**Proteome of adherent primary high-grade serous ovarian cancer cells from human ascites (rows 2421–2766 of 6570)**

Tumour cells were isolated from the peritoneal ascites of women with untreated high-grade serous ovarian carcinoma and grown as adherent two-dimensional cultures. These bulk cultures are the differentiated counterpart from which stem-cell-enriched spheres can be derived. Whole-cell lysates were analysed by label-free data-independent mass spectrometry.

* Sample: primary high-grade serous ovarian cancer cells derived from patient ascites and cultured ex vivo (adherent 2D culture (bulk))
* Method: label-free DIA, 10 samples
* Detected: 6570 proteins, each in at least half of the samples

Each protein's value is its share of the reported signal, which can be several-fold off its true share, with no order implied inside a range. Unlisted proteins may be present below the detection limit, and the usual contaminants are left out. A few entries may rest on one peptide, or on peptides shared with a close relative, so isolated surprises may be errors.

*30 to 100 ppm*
* AASS (Alpha-aminoadipic semialdehyde synthase, mitochondrial)
* ABHD11 (sn-1-specific diacylglycerol lipase ABHD11)
* ABRAXAS2 (BRISC complex subunit Abraxas 2)
* ACSS2 (Acetyl-coenzyme A synthetase, cytoplasmic)
* ACTR10 (Actin-related protein 10)
* ADAM9 (Disintegrin and metalloproteinase domain-containing protein 9)
* ADK (Adenosine kinase)
* AHCTF1 (Protein ELYS)
* ALDH16A1 (Aldehyde dehydrogenase family 16 member A1)
* ANPEP (Aminopeptidase N)
* ANXA10 (Annexin A10)
* ARAP1 (Arf-GAP with Rho-GAP domain, ANK repeat and PH domain-containing protein 1)
* ARF1 (ADP-ribosylation factor 1)
* ARFGAP3 (ADP-ribosylation factor GTPase-activating protein 3)
* ARHGAP18 (Rho GTPase-activating protein 18)
* ARHGEF1 (Rho guanine nucleotide exchange factor 1)
* ARL2 (ADP-ribosylation factor-like protein 2)
* ATAD1 (Outer mitochondrial transmembrane helix translocase)
* ATG7 (Ubiquitin-like modifier-activating enzyme ATG7)
* ATL2 (Atlastin-2)
* ATP11A (Phospholipid-transporting ATPase IH)
* ATP2B2 (Plasma membrane calcium-transporting ATPase 2)
* ATP2B3 (Plasma membrane calcium-transporting ATPase 3)
* ATP6V0C (V-type proton ATPase 16 kDa proteolipid subunit c)
* BBS7 (BBSome complex member BBS7)
* BCHE (Cholinesterase)
* BDH2 (Dehydrogenase/reductase SDR family member 6)
* BNIP1 (Vesicle transport protein SEC20)
* CACNA2D1 (Voltage-dependent calcium channel subunit alpha-2/delta-1)
* CAMK2G (Calcium/calmodulin-dependent protein kinase type II subunit gamma)
* CARMIL1 (F-actin-uncapping protein LRRC16A)
* CBX5 (Chromobox protein homolog 5)
* CCDC124 (Coiled-coil domain-containing protein 124)
* CCDC66 (Coiled-coil domain-containing protein 66)
* CCS (Copper chaperone for superoxide dismutase)
* CCZ1B/CCZ1 (Vacuolar fusion protein CCZ1 homolog B)
* CD300LF (CMRF35-like molecule 1)
* CDC7 (Cell division cycle 7-related protein kinase)
* CDK17 (Cyclin-dependent kinase 17)
* CDK5 (Cyclin-dependent kinase 5)
* CDKN2AIPNL (CDKN2AIP N-terminal-like protein)
* CEP170 (Centrosomal protein of 170 kDa)
* CFB (Complement factor B)
* CHAF1B (Chromatin assembly factor 1 subunit B)
* CHMP1A (Charged multivesicular body protein 1a)
* CISD2 (CDGSH iron-sulfur domain-containing protein 2)
* CKB (Creatine kinase B-type)
* CLASP1 (CLIP-associating protein 1)
* CMC1 (COX assembly mitochondrial protein homolog)
* COMMD9 (COMM domain-containing protein 9)
* CPD (Carboxypeptidase D)
* CTSF (Cathepsin F)
* CUL2 (Cullin-2)
* CWC15 (Spliceosome-associated protein CWC15 homolog)
* CZIB (CXXC motif containing zinc binding protein)
* DAD1 (Dolichyl-diphosphooligosaccharide--protein glycosyltransferase subunit DAD1)
* DAG1 (Dystroglycan 1)
* DAPK3 (Death-associated protein kinase 3)
* DCAF7 (DDB1- and CUL4-associated factor 7)
* DCTD (Deoxycytidylate deaminase)
* DDAH1 (N(G),N(G)-dimethylarginine dimethylaminohydrolase 1)
* DDI2 (Protein DDI1 homolog 2)
* DDX18 (ATP-dependent RNA helicase DDX18)
* DDX23 (Probable ATP-dependent RNA helicase DDX23)
* DERA (Deoxyribose-phosphate aldolase)
* DHX16 (Pre-mRNA-splicing factor ATP-dependent RNA helicase DHX16)
* DIP2B (Disco-interacting protein 2 homolog B)
* DNAJA3 (DnaJ homolog subfamily A member 3, mitochondrial)
* DNAJB6 (DnaJ homolog subfamily B member 6)
* DNAJC1 (DnaJ homolog subfamily C member 1)
* DNM1 (Dynamin-1)
* DRAP1 (Dr1-associated corepressor)
* DUSP3 (Dual specificity protein phosphatase 3)
* EFL1 (Elongation factor-like GTPase 1)
* EIF2B1 (Translation initiation factor eIF2B subunit alpha)
* EIF2B3 (Translation initiation factor eIF2B subunit gamma)
* EIF2B4 (Translation initiation factor eIF2B subunit delta)
* EIF4G3 (Eukaryotic translation initiation factor 4 gamma 3)
* ELMOD2 (ELMO domain-containing protein 2)
* ELOVL1 (Very long chain fatty acid elongase 1)
* EMC8 (ER membrane protein complex subunit 8)
* EML4 (Echinoderm microtubule-associated protein-like 4)
* EPG5 (Ectopic P granules protein 5 homolog)
* EPHA2 (Ephrin type-A receptor 2)
* ERI3 (ERI1 exoribonuclease 3)
* ERRFI1 (ERBB receptor feedback inhibitor 1)
* EXOC6B (Exocyst complex component 6B)
* EXOSC8 (Exosome complex component RRP43)
* FAM3C (Protein FAM3C)
* FAM98B (Protein FAM98B)
* FEN1 (Flap endonuclease 1)
* FNBP1 (Formin-binding protein 1)
* FNTA (Protein farnesyltransferase/geranylgeranyltransferase type-1 subunit alpha)
* FUCA2 (Plasma alpha-L-fucosidase)
* FUNDC2 (FUN14 domain-containing protein 2)
* FXN (Frataxin, mitochondrial)
* GCSH (Glycine cleavage system H protein, mitochondrial)
* GDE1 (Glycerophosphodiester phosphodiesterase 1)
* GGT7 (Glutathione hydrolase 7)
* GIGYF2 (GRB10-interacting GYF protein 2)
* GJA1 (Gap junction alpha-1 protein)
* GNA13 (Guanine nucleotide-binding protein subunit alpha-13)
* GON7 (EKC/KEOPS complex subunit GON7)
* GPR107 (Protein GPR107)
* GSDMD (Gasdermin-D)
* GSTM1 (Glutathione S-transferase Mu 1)
* GTF2A1 (Transcription initiation factor IIA subunit 1)
* H3C15 (Histone H3.2)
* HAT1 (Histone acetyltransferase type B catalytic subunit)
* HDDC2 (5'-deoxynucleotidase HDDC2)
* HEBP2 (Heme-binding protein 2)
* HGH1 (Protein HGH1 homolog)
* HGS (Hepatocyte growth factor-regulated tyrosine kinase substrate)
* HOOK3 (Protein Hook homolog 3)
* HSPA4L (Heat shock 70 kDa protein 4L)
* HYI (Putative hydroxypyruvate isomerase)
* IFI44L (Interferon-induced protein 44-like)
* IFT140 (Intraflagellar transport protein 140 homolog)
* IFT25 (Intraflagellar transport protein 25 homolog)
* IKBKG (NF-kappa-B essential modulator)
* IL1R1 (Interleukin-1 receptor type 1)
* IL33 (Interleukin-33)
* IMP3 (U3 small nucleolar ribonucleoprotein protein IMP3)
* IMUP (Immortalization up-regulated protein)
* IPO4 (Importin-4)
* ISCA2 (Iron-sulfur cluster assembly 2 homolog, mitochondrial)
* ISCU (Iron-sulfur cluster assembly enzyme ISCU)
* ITPR1 (Inositol 1,4,5-trisphosphate-gated calcium channel ITPR1)
* ITSN2 (Intersectin-2)
* IVD (Isovaleryl-CoA dehydrogenase, mitochondrial)
* KAT2A (Histone acetyltransferase KAT2A)
* KIAA0319L (Dyslexia-associated protein KIAA0319-like protein)
* KIF1C (Kinesin-like protein KIF1C)
* KIF23 (Kinesin-like protein KIF23)
* LAMB2 (Laminin subunit beta-2)
* LANCL2 (LanC-like protein 2)
* LLPH (Protein LLP homolog)
* LMF2 (Lipase maturation factor 2)
* LNPEP (Leucyl-cystinyl aminopeptidase)
* LSM12 (Protein LSM12)
* LSM6 (U6 snRNA-associated Sm-like protein LSm6)
* LUC7L3 (Luc7-like protein 3)
* MACROH2A2 (Core histone macro-H2A.2)
* MAGOHB (Protein mago nashi homolog 2)
* MAN2B2 (Epididymis-specific alpha-mannosidase)
* MAOB (Amine oxidase [flavin-containing] B)
* MAP2K2 (Dual specificity mitogen-activated protein kinase kinase 2)
* MCAT (Malonyl-CoA-acyl carrier protein transacylase, mitochondrial)
* MCM2 (DNA replication licensing factor MCM2)
* MCM5 (DNA replication licensing factor MCM5)
* MDN1 (Midasin)
* MFN1 (Mitofusin-1)
* MGMT (Methylated-DNA--protein-cysteine methyltransferase)
* MICALL2 (MICAL-like protein 2)
* MIGA1 (Mitoguardin 1)
* MINDY3 (Ubiquitin carboxyl-terminal hydrolase MINDY-3)
* MMAB (Corrinoid adenosyltransferase MMAB)
* MMP15 (Matrix metalloproteinase-15)
* MOB1B (MOB kinase activator 1B)
* MOB4 (MOB-like protein phocein)
* MPI (Mannose-6-phosphate isomerase)
* MPZL1 (Myelin protein zero-like protein 1)
* MRPL15 (Large ribosomal subunit protein uL15m)
* MRPL19 (Large ribosomal subunit protein bL19m)
* MRPL22 (Large ribosomal subunit protein uL22m)
* MRPL23 (Large ribosomal subunit protein uL23m)
* MRPL3 (Large ribosomal subunit protein uL3m)
* MRPL40 (Large ribosomal subunit protein mL40)
* MRPL43 (Large ribosomal subunit protein mL43)
* MRPL45 (Large ribosomal subunit protein mL45)
* MRPL53 (Large ribosomal subunit protein mL53)
* MRPL9 (Large ribosomal subunit protein bL9m)
* MRPS11 (Small ribosomal subunit protein uS11m)
* MRPS25 (Small ribosomal subunit protein mS25)
* MRPS27 (Small ribosomal subunit protein mS27)
* MRPS31 (Small ribosomal subunit protein mS31)
* MRPS35 (Small ribosomal subunit protein mS35)
* MSMO1 (Methylsterol monooxygenase 1)
* MTRES1 (Mitochondrial transcription rescue factor 1)
* MUL1 (Mitochondrial ubiquitin ligase activator of NFKB 1)
* NAA25 (N-alpha-acetyltransferase 25, NatB auxiliary subunit)
* NAGA (Alpha-N-acetylgalactosaminidase)
* NAV1 (Neuron navigator 1)
* NDUFAF3 (NADH dehydrogenase [ubiquinone] 1 alpha subcomplex assembly factor 3)
* NECTIN2 (Nectin-2)
* NF2 (Merlin)
* NFKB1 (Nuclear factor NF-kappa-B p105 subunit)
* NIBAN1 (Protein Niban 1)
* NIP7 (60S ribosome subunit biogenesis protein NIP7 homolog)
* NLRP13 (NACHT, LRR and PYD domains-containing protein 13)
* NME2P1 (Putative nucleoside diphosphate kinase)
* NOTCH2 (Neurogenic locus notch homolog protein 2)
* NSA2 (Ribosome biogenesis protein NSA2 homolog)
* NT5C2 (Cytosolic purine 5'-nucleotidase)
* NUBP2 (Cytosolic Fe-S cluster assembly factor NUBP2)
* NUP37 (Nucleoporin Nup37)
* NUP50 (Nuclear pore complex protein Nup50)
* NUP88 (Nuclear pore complex protein Nup88)
* OAS3 (2'-5'-oligoadenylate synthase 3)
* OPTN (Optineurin)
* OSGEP (tRNA N6-adenosine threonylcarbamoyltransferase)
* PAK4 (Serine/threonine-protein kinase PAK 4)
* PBX1 (Pre-B-cell leukemia transcription factor 1)
* PCBD2 (Pterin-4-alpha-carbinolamine dehydratase 2)
* PCCA (Propionyl-CoA carboxylase alpha chain, mitochondrial)
* PCDHA1 (Protocadherin alpha-1)
* PCSK6 (Proprotein convertase subtilisin/kexin type 6)
* PDCD11 (Protein RRP5 homolog)
* PDHX (Pyruvate dehydrogenase protein X component, mitochondrial)
* PFAS (Phosphoribosylformylglycinamidine synthase)
* PGAM5 (Serine/threonine-protein phosphatase PGAM5, mitochondrial)
* PHLDB2 (Pleckstrin homology-like domain family B member 2)
* PHPT1 (14 kDa phosphohistidine phosphatase)
* PITPNA (Phosphatidylinositol transfer protein alpha isoform)
* PLCB1 (1-phosphatidylinositol 4,5-bisphosphate phosphodiesterase beta-1)
* PLS1 (Plastin-1)
* PMPCA (Mitochondrial-processing peptidase subunit alpha)
* POLR2A (DNA-directed RNA polymerase II subunit RPB1)
* PPFIA2 (Liprin-alpha-2)
* PPIG (Peptidyl-prolyl cis-trans isomerase G)
* PPIH (Peptidyl-prolyl cis-trans isomerase H)
* PPM1A (Protein phosphatase 1A)
* PPP1R12C (Protein phosphatase 1 regulatory subunit 12C)
* PPP1R18 (Phostensin)
* PPP1R2 (Protein phosphatase inhibitor 2)
* PPP2CA (Serine/threonine-protein phosphatase 2A catalytic subunit alpha isoform)
* PPP2R5C (Serine/threonine-protein phosphatase 2A 56 kDa regulatory subunit gamma isoform)
* PPP2R5D (Serine/threonine-protein phosphatase 2A 56 kDa regulatory subunit delta isoform)
* PPP4C (Serine/threonine-protein phosphatase 4 catalytic subunit)
* PPT1 (Palmitoyl-protein thioesterase 1)
* PRKAA1 (5'-AMP-activated protein kinase catalytic subunit alpha-1)
* PRKAG1 (5'-AMP-activated protein kinase subunit gamma-1)
* PRKCI (Protein kinase C iota type)
* PRNP (Major prion protein)
* PROCR (Endothelial protein C receptor)
* PRPF6 (Pre-mRNA-processing factor 6)
* PSME3IP1 (PSME3-interacting protein)
* PTK7 (Inactive tyrosine-protein kinase 7)
* RAB11FIP5 (Rab11 family-interacting protein 5)
* RAB24 (Ras-related protein Rab-24)
* RAB31 (Ras-related protein Rab-31)
* RAB3D (Ras-related protein Rab-3D)
* RABEP1 (Rab GTPase-binding effector protein 1)
* RAD21 (Double-strand-break repair protein rad21 homolog)
* RARRES1 (Retinoic acid receptor responder protein 1)
* RBM14 (RNA-binding protein 14)
* RCC1 (Regulator of chromosome condensation)
* RCOR1 (REST corepressor 1)
* RFTN1 (Raftlin)
* RHOB (Rho-related GTP-binding protein RhoB)
* RIGI (Antiviral innate immune response receptor RIG-I)
* RPA3 (Replication protein A 14 kDa subunit)
* SAMD9 (Sterile alpha motif domain-containing protein 9)
* SAMHD1 (Deoxynucleoside triphosphate triphosphohydrolase SAMHD1)
* SAR1B (Small COPII coat GTPase SAR1B)
* SART3 (Spliceosome associated factor 3, U4/U6 recycling protein)
* SCAMP4 (Secretory carrier-associated membrane protein 4)
* SDF2L1 (Stromal cell-derived factor 2-like protein 1)
* SDHAF4 (Succinate dehydrogenase assembly factor 4, mitochondrial)
* SEC62 (Translocation protein SEC62)
* SEPTIN8 (Septin-8)
* SH2D4A (SH2 domain-containing protein 4A)
* SHMT1 (Serine hydroxymethyltransferase, cytosolic)
* SHTN1 (Shootin-1)
* SLC1A5 (Neutral amino acid transporter B(0))
* SLC25A19 (Mitochondrial thiamine pyrophosphate carrier)
* SLC25A22 (Mitochondrial glutamate carrier 1)
* SLC2A3 (Solute carrier family 2, facilitated glucose transporter member 3)
* SLC30A1 (Proton-coupled zinc antiporter SLC30A1)
* SLC31A1 (High affinity copper uptake protein 1)
* SLC38A7 (Sodium-coupled neutral amino acid transporter 7)
* SLC39A11 (Zinc transporter ZIP11)
* SMAD2 (Mothers against decapentaplegic homolog 2)
* SMC1A (Structural maintenance of chromosomes protein 1A)
* SNRNP27 (U4/U6.U5 small nuclear ribonucleoprotein 27 kDa protein)
* SNX24 (Sorting nexin-24)
* SOAT1 (Sterol O-acyltransferase 1)
* SRXN1 (Sulfiredoxin-1)
* STARD5 (StAR-related lipid transfer protein 5)
* STAT6 (Signal transducer and activator of transcription 6)
* STXBP1 (Syntaxin-binding protein 1)
* SUN2 (SUN domain-containing protein 2)
* SURF1 (Surfeit locus protein 1)
* SYNE2 (Nesprin-2)
* TAP2 (Antigen peptide transporter 2)
* TAPBPL (Tapasin-related protein)
* TATDN1 (Deoxyribonuclease TATDN1)
* TBC1D15 (TBC1 domain family member 15)
* TBRG4 (FAST kinase domain-containing protein 4)
* TCEAL9 (Transcription elongation factor A protein-like 9)
* TEAD1 (Transcriptional enhancer factor TEF-1)
* TFPI2 (Tissue factor pathway inhibitor 2)
* TGFBR2 (TGF-beta receptor type-2)
* THOC3 (THO complex subunit 3)
* THYN1 (Thymocyte nuclear protein 1)
* TIA1 (Cytotoxic granule associated RNA binding protein TIA1)
* TM9SF1 (Transmembrane 9 superfamily member 1)
* TM9SF2 (Transmembrane 9 superfamily member 2)
* TMEM126A (Transmembrane protein 126A)
* TMEM230 (Transmembrane protein 230)
* TMEM30A (Cell cycle control protein 50A)
* TMEM33 (Transmembrane protein 33)
* TNFRSF10B (Tumor necrosis factor receptor superfamily member 10B)
* TNPO2 (Transportin-2)
* TOLLIP (Toll-interacting protein)
* TOMM20 (Mitochondrial import receptor subunit TOM20 homolog)
* TP53RK (EKC/KEOPS complex subunit TP53RK)
* TRAFD1 (TRAF-type zinc finger domain-containing protein 1)
* TRPM4 (Transient receptor potential cation channel subfamily M member 4)
* TSN (Translin)
* TUSC3 (Dolichyl-diphosphooligosaccharide--protein glycosyltransferase subunit TUSC3)
* TWSG1 (Twisted gastrulation protein homolog 1)
* TXN2 (Thioredoxin, mitochondrial)
* TYMP (Thymidine phosphorylase)
* U2SURP (U2 snRNP-associated SURP motif-containing protein)
* UBA5 (Ubiquitin-like modifier-activating enzyme 5)
* UBE2A (Ubiquitin-conjugating enzyme E2 A)
* UBE2D1 (Ubiquitin-conjugating enzyme E2 D1)
* UBE2E3/UBE2E2 (Ubiquitin-conjugating enzyme E2 E3)
* UBE3C (Ubiquitin-protein ligase E3C)
* UBE4A (Ubiquitin conjugation factor E4 A)
* UBL5 (Ubiquitin-like protein 5)
* UBXN7 (UBX domain-containing protein 7)
* UMPS (Uridine 5'-monophosphate synthase)
* USP47 (Ubiquitin carboxyl-terminal hydrolase 47)
* USP8 (Ubiquitin carboxyl-terminal hydrolase 8)
* VAMP7 (Vesicle-associated membrane protein 7)
* VASN (Vasorin)
* VCPIP1 (Deubiquitinating protein VCPIP1)
* VKORC1L1 (Vitamin K epoxide reductase complex subunit 1-like protein 1)
* VPS16 (Vacuolar protein sorting-associated protein 16 homolog)
* VPS41 (Vacuolar protein sorting-associated protein 41 homolog)
* VPS45 (Vacuolar protein sorting-associated protein 45)
* VRK1 (Serine/threonine-protein kinase VRK1)
* WDR43 (WD repeat-containing protein 43)
* WDR5 (WD repeat-containing protein 5)
* YARS2 (Tyrosine--tRNA ligase, mitochondrial)
* YES1 (Tyrosine-protein kinase Yes)
* YIF1A (Protein YIF1A)
* YTHDC1 (YTH domain-containing protein 1)
* ZC3HAV1 (Zinc finger CCCH-type antiviral protein 1)
* ZCCHC12 (Zinc finger CCHC domain-containing protein 12)
* ZFP36L1 (mRNA decay activator protein ZFP36L1)
* ZFR (Zinc finger RNA-binding protein)
* ZNF366 (Zinc finger protein 366)
* ZPR1 (Zinc finger protein ZPR1)